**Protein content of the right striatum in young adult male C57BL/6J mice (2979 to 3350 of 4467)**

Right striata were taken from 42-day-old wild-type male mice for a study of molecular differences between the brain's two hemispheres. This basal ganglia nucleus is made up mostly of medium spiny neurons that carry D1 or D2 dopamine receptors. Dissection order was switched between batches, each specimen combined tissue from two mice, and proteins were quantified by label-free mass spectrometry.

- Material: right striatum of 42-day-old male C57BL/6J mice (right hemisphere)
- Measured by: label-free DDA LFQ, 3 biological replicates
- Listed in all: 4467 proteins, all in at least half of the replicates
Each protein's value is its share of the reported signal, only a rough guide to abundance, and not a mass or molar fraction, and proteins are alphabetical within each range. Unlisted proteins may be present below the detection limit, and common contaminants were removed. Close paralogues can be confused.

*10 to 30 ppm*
Gene,Protein
2310061I04Rik,2310061I04Rik protein
Abcb1a/Abcb1b,ATP-dependent translocase ABCB1
Abcf2,ATP-binding cassette sub-family F member 2
Abcf3,ATP-binding cassette sub-family F member 3
Abhd14b,Putative protein-lysine deacylase ABHD14B
Abraxas2,BRISC complex subunit Abraxas 2
Acbd6,Acyl-CoA-binding domain-containing protein 6
Acot2,"Acyl-coenzyme A thioesterase 2, mitochondrial"
Adam10,Disintegrin and metalloproteinase domain-containing protein 10
Adgrl2,Adhesion G protein-coupled receptor L2
Agt,Angiotensinogen
Ahnak,AHNAK nucleoprotein (desmoyokin)
Ahnak2,AHNAK nucleoprotein 2
Ahsg,Alpha-2-HS-glycoprotein
Akap1,"A-kinase anchor protein 1, mitochondrial"
Akap7,A-kinase anchor protein 7 isoform alpha
Akt3,RAC-gamma serine/threonine-protein kinase
Ampd3,AMP deaminase 3
Ankrd28,Serine/threonine-protein phosphatase 6 regulatory ankyrin repeat subunit A
Ankrd34a,Ankyrin repeat domain 34A
Ano3,Anoctamin-3
Anpep,Aminopeptidase N
Anxa11,Annexin A11
Ap3s1,AP-3 complex subunit sigma-1
Apc,Adenomatous polyposis coli protein
Appl2,DCC-interacting protein 13-beta
Arfgef1,Brefeldin A-inhibited guanine nucleotide-exchange protein 1
Arhgap39,Rho GTPase-activating protein 39
As3mt,Arsenite methyltransferase
Asic4,Acid-sensing ion channel 4
Atg5,Autophagy protein 5
Atxn2,Ataxin-2
Babam1,BRISC and BRCA1-A complex member 1
Bckdk,Branched-chain alpha-ketoacid dehydrogenase kinase
Becn1,Beclin-1
Begain,Brain-enriched guanylate kinase-associated protein
Bltp3b,Bridge-like lipid transfer protein family member 3B
Brcc3,Lys-63-specific deubiquitinase BRCC36
Brinp1,BMP/retinoic acid-inducible neural-specific protein 1
Cacnb2,Voltage-dependent L-type calcium channel subunit beta-2
Cacng4,Voltage-dependent calcium channel gamma-4 subunit
Camk1,Calcium/calmodulin-dependent protein kinase type 1
Camk2n1,Calcium/calmodulin-dependent protein kinase II inhibitor 1
Cast,Calpastatin
Cav1,Caveolin-1
Cbarp,Voltage-dependent calcium channel beta subunit-associated regulatory protein
Cbr4,3-oxoacyl-[acyl-carrier-protein] reductase
Cc2d1a,Coiled-coil and C2 domain-containing protein 1A
Cdc5l,Cell division cycle 5-like protein
Cdh10,Cadherin-10
Cdk18,Cyclin-dependent kinase 18
Cfap418,Cilia- and flagella-associated protein 418
Chtop,Chromatin target of PRMT1 protein
Cirbp,Cold-inducible RNA-binding protein
Clcn4,H(+)/Cl(-) exchange transporter 4
Cmbl,Carboxymethylenebutenolidase homolog
Cmip,C-Maf-inducing protein
Cnnm1,Metal transporter CNNM1
Cnot1,CCR4-NOT transcription complex subunit 1
Cnot9,CCR4-NOT transcription complex subunit 9
Col4a1,Collagen alpha-1(IV) chain
Commd5,COMM domain-containing protein 5
Commd8,COMM domain-containing protein 8
Coq6,"Ubiquinone biosynthesis monooxygenase COQ6, mitochondrial"
Coq8a,"Atypical kinase COQ8A, mitochondrial"
Cpeb4,Cytoplasmic polyadenylation element-binding protein 4
Cpsf6,Cleavage and polyadenylation specificity factor subunit 6
Crbn,Protein cereblon
Crot,Peroxisomal carnitine O-octanoyltransferase
Csdc2,Cold shock domain-containing protein C2
Cspg4,Chondroitin sulfate proteoglycan 4
Cstf1,Cleavage stimulation factor subunit 1
Ctps1,CTP synthase 1
Ctsa,Lysosomal protective protein
Cyp2d22,Cytochrome P450 CYP2D22
Czib,CXXC motif containing zinc binding protein
Dap3,Small ribosomal subunit protein mS29
Ddx3y,ATP-dependent RNA helicase DDX3Y
Ddx46,Probable ATP-dependent RNA helicase DDX46
Dek,Protein DEK
Dhx36,ATP-dependent DNA/RNA helicase DHX36
Dip2a,Disco-interacting protein 2 homolog A
Dis3l2,DIS3-like exonuclease 2
Dlgap1,Disks large-associated protein 1
Dmd,Dystrophin
Dmwd,Dystrophia myotonica WD repeat-containing protein
Dnajb1,DnaJ homolog subfamily B member 1
Dnajb2,DnaJ homolog subfamily B member 2
Dnajc3,DnaJ homolog subfamily C member 3
Dnal1,Dynein axonemal light chain 1
Doc2a,Double C2-like domain-containing protein alpha
Dtx3,Probable E3 ubiquitin-protein ligase DTX3
Dtymk,Thymidylate kinase
Dusp15,Dual specificity protein phosphatase 15
Echdc1,Ethylmalonyl-CoA decarboxylase
Ecsit,"Evolutionarily conserved signaling intermediate in Toll pathway, mitochondrial"
Eefsec,Selenocysteine-specific elongation factor
Efnb3,Ephrin-B3
Ehbp1,EH domain-binding protein 1
Ehd4,EH domain-containing protein 4
Eif2a,Eukaryotic translation initiation factor 2A
Eif2b5,Translation initiation factor eIF2B subunit epsilon
Eif3m,Eukaryotic translation initiation factor 3 subunit M
Eif4ebp2,Eukaryotic translation initiation factor 4E-binding protein 2
Emc3,ER membrane protein complex subunit 3
Eml2,Echinoderm microtubule-associated protein-like 2
Entpd2,Ectonucleoside triphosphate diphosphohydrolase 2
Epb41,Protein 4.1
Erbin,Erbin
Erlin1,Erlin-1
Esyt2,Extended synaptotagmin-2
Fam110b,Protein FAM110B
Fbxl15,F-box/LRR-repeat protein 15
Fbxo7,F-box only protein 7
Fcsk,L-fucose kinase
Fdx2,"Ferredoxin-2, mitochondrial"
Fgg,Fibrinogen gamma chain
Fhit,Bis(5'-adenosyl)-triphosphatase
Fibp,Acidic fibroblast growth factor intracellular-binding protein
Flnb,Filamin-B
Fmnl2,Formin-like protein 2
Frmd8,FERM domain-containing protein 8
Fsd1l,FSD1-like protein
Fxr2,Uncharacterized protein
Gabra4,Gamma-aminobutyric acid receptor subunit alpha-4
Gdpgp1,GDP-D-glucose phosphorylase 1
Gng10,Guanine nucleotide-binding protein G(I)/G(S)/G(O) subunit gamma-10
Gng13,Guanine nucleotide-binding protein G(I)/G(S)/G(O) subunit gamma-13
Gosr2,Golgi SNAP receptor complex member 2
Gpcpd1,Glycerophosphocholine phosphodiesterase GPCPD1
Gpt2,Alanine aminotransferase 2
Grsf1,G-rich sequence factor 1
H1-1,Histone H1.1
H1-5,Histone H1.5
Hace1,E3 ubiquitin-protein ligase HACE1
Hdgfl2,Hepatoma-derived growth factor-related protein 2
Hectd3,E3 ubiquitin-protein ligase HECTD3
Hid1,Protein HID1
Ift22,Intraflagellar transport protein 22 homolog
Ilvbl,2-hydroxyacyl-CoA lyase 2
Inpp5f,Phosphatidylinositide phosphatase SAC2
Inpp5j,"Phosphatidylinositol 4,5-bisphosphate 5-phosphatase A"
Itga6,Integrin alpha-6
Itgb8,Integrin beta-8
Jph3,Junctophilin-3
Jup,Junction plakoglobin
Katnb1,Katanin p80 WD40 repeat-containing subunit B1
Kcnq2,Potassium voltage-gated channel subfamily KQT member 2
Kctd8,BTB/POZ domain-containing protein KCTD8
Kifap3,Kinesin-associated protein 3
Kras,GTPase KRas
Krit1,Krev interaction trapped protein 1
Kyat3,Kynurenine--oxoglutarate transaminase 3
L2hgdh,"L-2-hydroxyglutarate dehydrogenase, mitochondrial"
Lamtor3,Ragulator complex protein LAMTOR3
Lgmn,Legumain
Limd2,LIM domain-containing protein 2
Lingo3,Leucine-rich repeat and immunoglobulin-like domain-containing nogo receptor-interacting protein 3
Lmbrd2,G-protein coupled receptor-associated protein LMBRD2
Lmtk2,Serine/threonine-protein kinase LMTK2
Lpgat1,Acyl-CoA:lysophosphatidylglycerol acyltransferase 1
Lrp1b,Low-density lipoprotein receptor-related protein 1B
Lrtm2,Leucine-rich repeat and transmembrane domain-containing protein 2
Lsm14b,Protein LSM14 homolog B
Lsm2,U6 snRNA-associated Sm-like protein LSm2
Lsm7,U6 snRNA-associated Sm-like protein LSm7
Ltn1,E3 ubiquitin-protein ligase listerin
Maged1,Melanoma-associated antigen D1
Maip1,"m-AAA protease-interacting protein 1, mitochondrial"
Map2k6,Dual specificity mitogen-activated protein kinase kinase 6
Map9,Microtubule-associated protein 9
Mars2,"Methionine--tRNA ligase, mitochondrial"
Mavs,Mitochondrial antiviral-signaling protein
Mbd3,Methyl-CpG-binding domain protein 3
Mblac2,Acyl-coenzyme A thioesterase MBLAC2
Mcam,Cell surface glycoprotein MUC18
Mdga2,MAM domain-containing glycosylphosphatidylinositol anchor protein 2
Mesd,LRP chaperone MESD
Mettl26,Methyltransferase-like 26
Mindy1,Ubiquitin carboxyl-terminal hydrolase MINDY-1
Mlc1,Membrane protein MLC1
Mllt11,Protein AF1q
Mlycd,"Malonyl-CoA decarboxylase, mitochondrial"
Mme,Neprilysin
Mocs3,Adenylyltransferase and sulfurtransferase MOCS3
Mrpl23,Large ribosomal subunit protein uL23m
Mrpl3,Large ribosomal subunit protein uL3m
Mrps27,Small ribosomal subunit protein mS27
Mrps9,Small ribosomal subunit protein uS9m
Mrrf,"Ribosome-recycling factor, mitochondrial"
Mt1,Metallothionein-1
Mtcl1,Microtubule cross-linking factor 1
Mug1,Murinoglobulin-1
Mvk,Mevalonate kinase
Myg1,MYG1 exonuclease
Myl4,Myosin light chain 4
Naa10,N-alpha-acetyltransferase 10
Nat14,Probable N-acetyltransferase 14
Ncbp1,Nuclear cap-binding protein subunit 1
Nherf2,Na(+)/H(+) exchange regulatory cofactor NHE-RF2
Nhp2,H/ACA ribonucleoprotein complex subunit 2
Nop56,Nucleolar protein 56
Nqo2,Ribosyldihydronicotinamide dehydrogenase [quinone]
Nrbp2,Nuclear receptor-binding protein 2
Nt5c3b,7-methylguanosine phosphate-specific 5'-nucleotidase
Nubpl,Iron-sulfur cluster transfer protein NUBPL
Nucb2,Nucleobindin-2
Nucks1,Nuclear ubiquitous casein and cyclin-dependent kinase substrate 1
Nudt5,ADP-sugar pyrophosphatase
Nudt9,"ADP-ribose pyrophosphatase, mitochondrial"
Nup210,Nuclear pore membrane glycoprotein 210
Nup214,Nuclear pore complex protein Nup214
Nup62,Nuclear pore glycoprotein p62
Nwd2,NACHT and WD repeat domain-containing protein 2
Osbp2,Oxysterol-binding protein 2
Otud7b,OTU domain-containing protein 7B
Papss1,Bifunctional 3'-phosphoadenosine 5'-phosphosulfate synthase 1
Parp1,Poly [ADP-ribose] polymerase 1
Pcdh17,Protocadherin 17
Pcdha7,Protocadherin alpha-7
Pcyox1l,Prenylcysteine oxidase 1-like
Pde7b,"3',5'-cyclic-AMP phosphodiesterase 7B"
Pds5b,Sister chromatid cohesion protein PDS5 homolog B
Pdxdc1,Pyridoxal-dependent decarboxylase domain-containing protein 1
Pfdn4,Prefoldin subunit 4
Pgbd5,PiggyBac transposable element-derived protein 5
Pgs1,"CDP-diacylglycerol--glycerol-3-phosphate 3-phosphatidyltransferase, mitochondrial"
Pianp,PILR alpha-associated neural protein
Pik3r1,Phosphatidylinositol 3-kinase regulatory subunit alpha
Pip5k1a,Phosphatidylinositol 4-phosphate 5-kinase type-1 alpha
Pir,Pirin
Pja2,E3 ubiquitin-protein ligase Praja-2
Plcb3,"1-phosphatidylinositol 4,5-bisphosphate phosphodiesterase beta-3"
Pmm2,Phosphomannomutase 2
Pnpla8,Calcium-independent phospholipase A2-gamma
Poldip2,Polymerase delta-interacting protein 2
Polr2i,DNA-directed RNA polymerase II subunit RPB9
Ppfia4,"Protein tyrosine phosphatase, receptor type, f polypeptide (PTPRF),-interacting protein (liprin), alpha 4"
Pqbp1,Polyglutamine-binding protein 1
Preb,Guanine nucleotide-exchange factor SEC12
Prelid3a,PRELI domain containing protein 3A
Prom1,Prominin-1
Prr36,cDNA sequence BC068157
Prr7,Proline-rich protein 7
Prrt1,Proline-rich transmembrane protein 1
Prune2,Protein prune homolog 2
Psme2,Proteasome activator complex subunit 2
Ptcd3,Small ribosomal subunit protein mS39
Ptpre,Receptor-type tyrosine-protein phosphatase epsilon
Purg,Purine-rich element-binding protein gamma
QNG1,Queuosine 5'-phosphate N-glycosylase/hydrolase
Rab23,Ras-related protein Rab-23
Rab24,Ras-related protein Rab-24
Rab9a,Ras-related protein Rab-9A
Rac3,Ras-related C3 botulinum toxin substrate 3
Rae1,mRNA export factor
Ralbp1,RalA-binding protein 1
Rasa1,RAS p21 protein activator 1
Rasal2,RAS protein activator-like 2
Rasgef1a,"RasGEF domain family, member 1A"
Rasgrf2,Ras-specific guanine nucleotide-releasing factor 2
Rbm8a,RNA-binding protein 8A
Rbx1,E3 ubiquitin-protein ligase RBX1
Rcc2,Protein RCC2
Reep1,Receptor expression-enhancing protein 1
Ripor1,Rho family-interacting cell polarization regulator 1
Rnf14,E3 ubiquitin-protein ligase RNF14
Rnf141,RING finger protein 141
Rnps1,RNA-binding protein with serine-rich domain 1
Rpl27,Large ribosomal subunit protein eL27
Rpl36a,Large ribosomal subunit protein eL42
Rpl37a,Large ribosomal subunit protein eL43
Rraga,Ras-related GTP-binding protein A
Rragc,Ras-related GTP-binding protein C
RtcA,RNA 3'-terminal phosphate cyclase
Rtkn,Rhotekin
S100a16,Protein S100-A16
Sart3,"Spliceosome associated factor 3, U4/U6 recycling protein"
Sbds,Ribosome maturation protein SBDS
Scamp4,Secretory carrier-associated membrane protein 4
Scarb2,Lysosome membrane protein 2
Scn8a,Sodium channel protein type 8 subunit alpha
Scrg1,Scrapie-responsive protein 1
Sdc3,Syndecan-3
Sec16a,Protein transport protein Sec16A
Sec61b,Protein transport protein Sec61 subunit beta
Sec62,Translocation protein SEC62
Sel1l,Protein sel-1 homolog 1
Selenoi,Ethanolaminephosphotransferase 1
Selenom,Selenoprotein M
Sephs1,"Selenide, water dikinase 1"
Serpinh1,Serpin H1
Sestd1,SEC14 domain and spectrin repeat-containing protein 1
Setd3,Actin-histidine N-methyltransferase
Sh2b1,SH2B adapter protein 1
Shfl,Shiftless antiviral inhibitor of ribosomal frameshifting protein homolog
Shisa4,Protein shisa-4
Slc12a6,Predicted gene 21985
Slc27a1,Long-chain fatty acid transport protein 1
Slc30a1,Proton-coupled zinc antiporter SLC30A1
Slc39a7,Zinc transporter SLC39A7
Slc44a2,Choline transporter-like protein 2
Slc9a6,Sodium/hydrogen exchanger 6
Smarcb1,SWI/SNF-related matrix-associated actin-dependent regulator of chromatin subfamily B member 1
Smu1,WD40 repeat-containing protein SMU1
Snf8,Vacuolar-sorting protein SNF8
Snrk,SNF-related serine/threonine-protein kinase
Snrpa1,U2 small nuclear ribonucleoprotein A'
Snrpb/Snrpn,Small nuclear ribonucleoprotein-associated protein B
Snrpg,Small nuclear ribonucleoprotein G
Sorl1,Sortilin-related receptor
Spock2,Testican-2
Spryd7,SPRY domain-containing protein 7
Srsf10,Serine/arginine-rich splicing factor 10
Srsf11,Serine and arginine-rich splicing factor 11
Ssr1,Translocon-associated protein subunit alpha
Ssrp1,FACT complex subunit SSRP1
Stk24,Serine/threonine-protein kinase 24
Strip1,Striatin-interacting protein 1
Stt3b,Dolichyl-diphosphooligosaccharide--protein glycosyltransferase subunit STT3B
Stxbp3,Syntaxin-binding protein 3
Stxbp6,Syntaxin-binding protein 6
Svip,Small VCP/p97-interacting protein
Taf15,TATA-binding protein-associated factor 2N
Tagln2,Transgelin-2
Tars2,"Threonine--tRNA ligase, mitochondrial"
Tbc1d15,TBC1 domain family member 15
Tbl1x,F-box-like/WD repeat-containing protein TBL1X
Tbrg4,FAST kinase domain-containing protein 4
Tenm1,Teneurin-1
Tlnrd1,Talin rod domain-containing protein 1
Tmcc2,Transmembrane and coiled-coil domains protein 2
Tmed9,Transmembrane emp24 domain-containing protein 9
Tmeff1,Tomoregulin-1
Tmem14c,Transmembrane protein 14C
Tmem263,Transmembrane protein 263
Tmem43,Transmembrane protein 43
Tmsb15b1,Thymosin beta 15b1
Tmx1,Thioredoxin-related transmembrane protein 1
Tnks1bp1,182 kDa tankyrase-1-binding protein
Tomm40l,Mitochondrial import receptor subunit TOM40B
Tra2a,Transformer-2 protein homolog alpha
Trappc14,Trafficking protein particle complex subunit 14
Trappc2,Trafficking protein particle complex subunit 2
Trappc6b,Trafficking protein particle complex subunit 6B
Trhde,Thyrotropin-releasing hormone-degrading ectoenzyme
Triap1,TP53-regulated inhibitor of apoptosis 1
Trpv2,Transient receptor potential cation channel subfamily V member 2
Ttbk1,Tau-tubulin kinase 1
Ttl,Tubulin--tyrosine ligase
Tusc2,Tumor suppressor candidate 2
Uap1,UDP-N-acetylhexosamine pyrophosphorylase
Ubfd1,Ubiquitin domain-containing protein UBFD1
Ubtf,Nucleolar transcription factor 1
Ubxn2b,UBX domain-containing protein 2B
Ubxn4,UBX domain-containing protein 4
Ufl1,E3 UFM1-protein ligase 1
Usp10,Ubiquitin carboxyl-terminal hydrolase 10
Usp31,Ubiquitin-specific peptidase 31
Usp4,Ubiquitin carboxyl-terminal hydrolase 4
Usp47,Ubiquitin carboxyl-terminal hydrolase 47
Vps18,Vacuolar protein sorting-associated protein 18 homolog
Vwa1,von Willebrand factor A domain-containing protein 1
Vwa5a,von Willebrand factor A domain-containing protein 5A
Wbp11,WW domain-binding protein 11
Wdr20,Uncharacterized protein
Wnk1,Serine/threonine-protein kinase WNK1
Xpnpep3,Xaa-Pro aminopeptidase 3
Xrn2,5'-3' exoribonuclease 2
Zc3h7b,Zinc finger CCCH type-containing 7B
Zer1,Protein zer-1 homolog
Znf326,DBIRD complex subunit ZNF326